Title: Proteome of the anterior cerebellum (lobules I–IV) of a human child (rows 1–254 of 1524)

Tissue pieces were taken from the anterior lobe of a formalin-fixed cerebellum (lobules I–IV) from one young child and analysed by shotgun proteomics. Protein amounts were estimated from normalized spectral counts. The cerebellar cortex is dominated by granule neurons and Purkinje cells, supported by Bergmann glia and other astrocytes.

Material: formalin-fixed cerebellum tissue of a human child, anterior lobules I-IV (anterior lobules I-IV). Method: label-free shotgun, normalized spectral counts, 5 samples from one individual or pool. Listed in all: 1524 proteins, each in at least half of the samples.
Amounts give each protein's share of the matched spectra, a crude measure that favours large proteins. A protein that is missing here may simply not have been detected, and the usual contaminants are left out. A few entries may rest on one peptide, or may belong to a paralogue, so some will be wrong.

H4C1 (Histone H4): 1.2%; SPTAN1 (Spectrin alpha chain, non-erythrocytic 1): 1.1%; H2BC4 (Histone H2B type 1-C/E/F/G/I): 0.9%; H2BC21 (Histone H2B type 2-E): 0.88%; SPTBN1 (Spectrin beta chain, non-erythrocytic 1): 0.87%; CNTN1 (Contactin-1): 0.64%; ACTB (Actin, cytoplasmic 1): 0.63%; ATP1A1 (Sodium/potassium-transporting ATPase subunit alpha-1): 0.61%; YWHAE (14-3-3 protein epsilon): 0.6%; DPYSL2 (Dihydropyrimidinase-related protein 2): 0.52%; PKM (Pyruvate kinase): 0.52%; GFAP (Glial fibrillary acidic protein): 0.51%; ALDOC (Fructose-bisphosphate aldolase C): 0.5%.
ATP1A2 (Sodium/potassium-transporting ATPase subunit alpha): 0.5%; ALB (Albumin): 0.49%; ATP1A3 (Sodium/potassium-transporting ATPase subunit alpha-3): 0.49%; ANK2 (Ankyrin-2): 0.49%; STXBP1 (Syntaxin-binding protein 1): 0.48%; ENO2 (Gamma-enolase): 0.47%; ATP2B2 (Plasma membrane calcium-transporting ATPase 2): 0.45%; ATP5F1B (ATP synthase F(1) complex subunit beta, mitochondrial): 0.43%; PLEC (Plectin): 0.42%; HSPA8 (Heat shock cognate 71 kDa protein): 0.42%; TUBA1C (Tubulin alpha chain): 0.41%; ENO1 (Alpha-enolase): 0.41%; GAPDH (Glyceraldehyde-3-phosphate dehydrogenase): 0.39%.
ATP5F1A (ATP synthase F(1) complex subunit alpha, mitochondrial): 0.39%; TNR (Tenascin-R): 0.38%; HSP90AA1 (Heat shock protein HSP 90-alpha): 0.38%; VCP (Transitional endoplasmic reticulum ATPase): 0.38%; STX1B (Syntaxin-1B): 0.38%; CLTC (Clathrin heavy chain 1): 0.37%; MAP1B (Microtubule-associated protein 1B): 0.36%; H2AC6 (Histone H2A type 1-C): 0.36%; SNAP25 (Synaptosomal-associated protein 25): 0.35%; C3 (Complement C3): 0.35%; ATP2B1 (Plasma membrane calcium-transporting ATPase 1): 0.34%; SPTBN2 (Spectrin beta chain, non-erythrocytic 2): 0.34%; CALM3 (Calmodulin-3): 0.33%.
ANXA6 (Annexin A6): 0.33%; NFASC (Neurofascin): 0.33%; ATP2B4 (Plasma membrane calcium-transporting ATPase 4): 0.33%; H1-4 (Histone H1.4): 0.32%; GNAO1 (Guanine nucleotide-binding protein G(o) subunit alpha): 0.32%; NCAM1 (Neural cell adhesion molecule 1): 0.32%; TUBA4A (Tubulin alpha-4A chain): 0.31%; PVALB (Parvalbumin alpha): 0.31%; A2M (Alpha-2-macroglobulin): 0.3%; HSPA5 (Endoplasmic reticulum chaperone BiP): 0.3%; HSP90AB1 (Heat shock protein HSP 90-beta): 0.3%; CALB1 (Calbindin): 0.29%; YWHAG (14-3-3 protein gamma): 0.29%.
L1CAM (Neural cell adhesion molecule L1): 0.29%; CKB (Creatine kinase B-type): 0.29%; ANXA5 (Annexin A5): 0.28%; TUBB4A (Tubulin beta-4A chain): 0.27%; MBP (Myelin basic protein): 0.27%; YWHAB (14-3-3 protein beta/alpha): 0.27%; PYGB (Glycogen phosphorylase, brain form): 0.27%; YWHAZ (14-3-3 protein zeta/delta): 0.26%; ALDOA (Fructose-bisphosphate aldolase): 0.26%; TUBB4B (Tubulin beta-4B chain): 0.26%; H1-2 (Histone H1.2): 0.26%; HBA1 (Hemoglobin subunit alpha): 0.26%; H2BC1 (Histone H2B type 1-A): 0.25%.
TUBB (Tubulin beta chain): 0.25%; HSP90B1 (Endoplasmin): 0.25%; HSPA1B (Heat shock 70 kDa protein 1B): 0.25%; H1-3 (Histone H1.3): 0.25%; TUBB2A (Tubulin beta-2A chain): 0.25%; CAND1 (Cullin-associated NEDD8-dissociated protein 1): 0.25%; MAP1A (Microtubule-associated protein 1A): 0.25%; LRP1 (Prolow-density lipoprotein receptor-related protein 1): 0.25%; ATP2B3 (Plasma membrane calcium-transporting ATPase 3): 0.24%; BASP1 (Brain acid soluble protein 1): 0.24%; PGM1 (Phosphoglucomutase-1): 0.24%; AP2A2 (AP-2 complex subunit alpha-2): 0.23%; NPEPPS (Puromycin-sensitive aminopeptidase): 0.23%.
ATP6V1A (V-type proton ATPase catalytic subunit A): 0.23%; NRCAM (Neuronal cell adhesion molecule): 0.23%; UBA1 (Ubiquitin-like modifier-activating enzyme 1): 0.22%; hCG_2039566 (Histone H2A): 0.22%; TPI1 (Triosephosphate isomerase): 0.22%; H3C15 (Histone H3.2): 0.22%; PRDX2 (Peroxiredoxin-2): 0.22%; LDHB (L-lactate dehydrogenase): 0.22%; ATP6V1B2 (V-type proton ATPase subunit B, brain isoform): 0.22%; DYNC1H1 (Cytoplasmic dynein 1 heavy chain 1): 0.22%; SYN1 (Synapsin-1): 0.22%; ALDH1A1 (Aldehyde dehydrogenase 1A1): 0.22%; DDAH1 (N(G),N(G)-dimethylarginine dimethylaminohydrolase 1): 0.22%.
PGK1 (Phosphoglycerate kinase 1): 0.21%; MDH1 (Malate dehydrogenase, cytoplasmic): 0.21%; HBB (Hemoglobin subunit beta): 0.21%; GDI1 (Rab GDP dissociation inhibitor alpha): 0.21%; H3-7 (Histone H3-7): 0.21%; GLUD1 (Glutamate dehydrogenase 1, mitochondrial): 0.21%; PEBP1 (Phosphatidylethanolamine-binding protein 1): 0.21%; YWHAH (14-3-3 protein eta): 0.19%; TALDO1 (Transaldolase): 0.19%; UBC (Polyubiquitin-C): 0.19%; IGSF8 (Immunoglobulin superfamily member 8): 0.19%; TKT (Transketolase): 0.19%; SH3GL2 (Endophilin-A1): 0.19%.
C4A (Complement C4-A): 0.19%; SRCIN1 (SRC kinase-signaling inhibitor 1): 0.19%; SERPINA1 (Alpha-1-antitrypsin): 0.19%; GAP43 (Neuromodulin): 0.19%; PRDX6 (Peroxiredoxin-6): 0.19%; GDI2 (Rab GDP dissociation inhibitor beta): 0.19%; A0A0B4J269 (G_PROTEIN_RECEP_F1_2 domain-containing protein): 0.18%; AP2A1 (AP-2 complex subunit alpha-1): 0.18%; GPI (Glucose-6-phosphate isomerase): 0.18%; MARCKS (Myristoylated alanine-rich C-kinase substrate): 0.18%; HBD (Hemoglobin subunit delta): 0.18%; H2AX (Histone H2AX): 0.18%; PARK7 (Parkinson disease protein 7): 0.17%.
EPB41L3 (Band 4.1-like protein 3): 0.17%; NCL (Nucleolin): 0.17%; GOT1 (Aspartate aminotransferase, cytoplasmic): 0.17%; SIRPA (Tyrosine-protein phosphatase non-receptor type substrate 1): 0.17%; TPM4 (Tropomyosin alpha-4 chain): 0.17%; PGAM1 (Phosphoglycerate mutase 1): 0.17%; YWHAQ (14-3-3 protein theta): 0.17%; GANAB (Neutral alpha-glucosidase AB): 0.17%; HPCAL1 (Hippocalcin-like protein 1): 0.17%; MAPT (Microtubule-associated protein): 0.16%; ITPR1 (Inositol 1,4,5-trisphosphate receptor type 1): 0.16%; STX1A (Syntaxin-1A): 0.16%; CACNA2D2 (Voltage-dependent calcium channel subunit alpha-2/delta-2): 0.16%.
PDIA3 (Protein disulfide-isomerase A3): 0.16%; ANXA2 (Annexin): 0.16%; MAP2 (Microtubule-associated protein): 0.16%; SLC8A2 (Sodium/calcium exchanger 2): 0.16%; VIM (Vimentin): 0.16%; SLC25A4 (ADP/ATP translocase 1): 0.16%; PALM (Paralemmin-1): 0.16%; PGAM2 (Phosphoglycerate mutase 2): 0.15%; PPP3CA (Protein phosphatase 3 catalytic subunit alpha): 0.15%; HNRNPK (Heterogeneous nuclear ribonucleoprotein K): 0.15%; VCAN (Versican core protein): 0.15%; SLC25A5 (ADP/ATP translocase 2): 0.15%; SNAP91 (Clathrin coat assembly protein AP180): 0.15%.
LSAMP (Limbic system-associated membrane protein): 0.15%; COL6A3 (Collagen alpha-3(VI) chain): 0.15%; H1-5 (Histone H1.5): 0.15%; APOE (Apolipoprotein E): 0.15%; RAB2A (Ras-related protein Rab-2A): 0.15%; CEND1 (Cell cycle exit and neuronal differentiation protein 1): 0.15%; SLC25A11 (Mitochondrial 2-oxoglutarate/malate carrier protein): 0.14%; ILF3 (Interleukin enhancer-binding factor 3): 0.14%; SNCA (Alpha-synuclein): 0.14%; SYT1 (Synaptotagmin-1): 0.14%; EEF1A1P5 (Putative elongation factor 1-alpha-like 3): 0.14%; VAT1L (Synaptic vesicle membrane protein VAT-1 homolog-like): 0.14%; ADD2 (Beta-adducin): 0.14%.
BCAN (Brevican core protein): 0.14%; HK1 (Hexokinase-1): 0.14%; CCT8 (T-complex protein 1 subunit theta): 0.14%; INA (Alpha-internexin): 0.14%; TPM1 (Tropomyosin alpha-1 chain): 0.14%; BSN (Protein bassoon): 0.14%; EPB41L1 (Band 4.1-like protein 1): 0.14%; CRMP1 (Dihydropyrimidinase-related protein 1): 0.14%; LDHA (L-lactate dehydrogenase A chain): 0.14%; EEF2 (Elongation factor 2): 0.14%; NAPB (Beta-soluble NSF attachment protein): 0.14%; PTPRZ1 (Receptor-type tyrosine-protein phosphatase zeta): 0.14%; NHERF1 (Na(+)/H(+) exchange regulatory cofactor NHE-RF1): 0.14%.
MAPK1 (Mitogen-activated protein kinase 1): 0.13%; DPYSL3 (Dihydropyrimidinase-related protein 3): 0.13%; PRDX1 (Peroxiredoxin-1): 0.13%; SERPINA3 (Alpha-1-antichymotrypsin): 0.13%; PEA15 (Astrocytic phosphoprotein PEA-15): 0.13%; MECP2 (Methyl-CpG-binding protein 2): 0.13%; ATP6V0A1 (V-type proton ATPase 116 kDa subunit a 1): 0.13%; AP2B1 (AP complex subunit beta): 0.13%; SCRN1 (Secernin-1): 0.13%; TNC (Tenascin): 0.13%; TMSB4X (Thymosin beta-4): 0.13%; HDGF (Hepatoma-derived growth factor): 0.13%; HP (Haptoglobin): 0.13%.
DBI (Acyl-CoA-binding protein): 0.12%; RBMX (RNA-binding motif protein, X chromosome): 0.12%; IGHG1 (Immunoglobulin heavy constant gamma 1): 0.12%; ETFB (Electron transfer flavoprotein subunit beta): 0.12%; PPP3CB (Serine/threonine-protein phosphatase 2B catalytic subunit beta isoform): 0.12%; CTSD (Cathepsin D): 0.12%; H2AZ2 (Histone H2A.V): 0.12%; SLC25A6 (ADP/ATP translocase 3): 0.12%; NEFM (160 kDa neurofilament protein): 0.12%; S100B (Protein S100-B): 0.12%; AKAP12 (A-kinase anchor protein 12): 0.12%; NCAM2 (Neural cell adhesion molecule 2): 0.12%; KPNB1 (Importin subunit beta-1): 0.12%.
NPTN (Neuroplastin): 0.12%; DNM1L (Dynamin-1-like protein): 0.12%; TPM3 (Tropomyosin alpha-3 chain): 0.12%; NEFL (Neurofilament light polypeptide): 0.12%; LMNB2 (Lamin-B2): 0.12%; FTL (Ferritin light chain): 0.12%; AHNAK (Neuroblast differentiation-associated protein AHNAK): 0.12%; TF (Serotransferrin): 0.12%; ALDH9A1 (4-trimethylaminobutyraldehyde dehydrogenase): 0.12%; CYFIP2 (Cytoplasmic FMR1-interacting protein 2): 0.12%; FASN (Fatty acid synthase): 0.12%; GSN (Gelsolin): 0.11%; EEF1A2 (Elongation factor 1-alpha 2): 0.11%.
MAP4 (Microtubule-associated protein): 0.11%; CKMT1A (Creatine kinase U-type, mitochondrial): 0.11%; RAP1GDS1 (Rap1 GTPase-GDP dissociation stimulator 1): 0.11%; HSPA2 (Heat shock-related 70 kDa protein 2): 0.11%, seen in 3 of 5; CALB2 (Calretinin): 0.11%; ATP5PO (ATP synthase peripheral stalk subunit OSCP, mitochondrial): 0.11%; RAB6A (Ras-related protein Rab-6A): 0.11%; APOA1 (Apolipoprotein A-I): 0.11%; CFL1 (Cofilin-1): 0.11%; GARS1 (Diadenosine tetraphosphate synthetase): 0.11%; NTM (Neurotrimin): 0.11%; GPM6A (Neuronal membrane glycoprotein M6-a): 0.11%; NAPA (Alpha-soluble NSF attachment protein): 0.11%.
CRYM (Ketimine reductase mu-crystallin): 0.11%; ANXA7 (Annexin A7): 0.11%; FLOT1 (Flotillin-1): 0.11%; CADM2 (Cell adhesion molecule 2): 0.11%; APMAP (Adipocyte plasma membrane-associated protein): 0.11%; PHB1 (Prohibitin 1): 0.11%; CAMK2D (Calcium/calmodulin-dependent protein kinase): 0.11%; PYGM (Glycogen phosphorylase, muscle form): 0.11%; MCAM (Cell surface glycoprotein MUC18): 0.11%; P4HB (Protein disulfide-isomerase): 0.11%; VAPA (Vesicle-associated membrane protein-associated protein A): 0.11%; PDIA4 (Protein disulfide-isomerase A4): 0.1%; DNM1 (Dynamin GTPase): 0.1%.
MSN (Moesin): 0.1%; AARS1 (Alanine--tRNA ligase): 0.1%; RAB3A (Ras-related protein Rab-3A): 0.1%; GNAS (Guanine nucleotide-binding protein G(s) subunit alpha isoforms XLas): 0.1%; HSPA4 (Heat shock 70 kDa protein 4): 0.1%; MDH2 (Malate dehydrogenase, mitochondrial): 0.1%; NRXN3 (Neurexin-3): 0.1%; CCT4 (T-complex protein 1 subunit delta): 0.1%; CAPN1 (Calpain-1 catalytic subunit): 0.1%; EHD1 (EH domain-containing protein 1): 0.1%; ENO3 (Beta-enolase): 0.1%; CADM3 (Cell adhesion molecule 3): 0.1%; ALDH1L1 (Cytosolic 10-formyltetrahydrofolate dehydrogenase): 0.1%.
PGRMC1 (Membrane-associated progesterone receptor component 1): 0.1%; COX5A (Cytochrome c oxidase subunit 5A, mitochondrial): 0.099%; THY1 (Thy-1 antigen): 0.099%; RAB1A (Ras-related protein Rab-1A): 0.099%; SLC3A2 (4F2 cell-surface antigen heavy chain): 0.099%; STIP1 (Stress-induced-phosphoprotein 1): 0.099%; CNDP2 (Cytosolic non-specific dipeptidase): 0.099%.

Membrane and synaptic machinery rank high, including non-erythrocytic spectrins, sodium/potassium ATPase alpha subunits 1–3, STXBP1, SNAP25 and PMCA2 (ATP2B2). Purkinje and granule cell markers such as parvalbumin, cerebellin-1 and delphilin are detected, along with the astrocyte protein GFAP. Albumin, complement C3 and alpha-2-macroglobulin reflect blood retained in the tissue. Values are shares of total spectral counts, not absolute amounts, and the five samples are tissue pieces from a single child.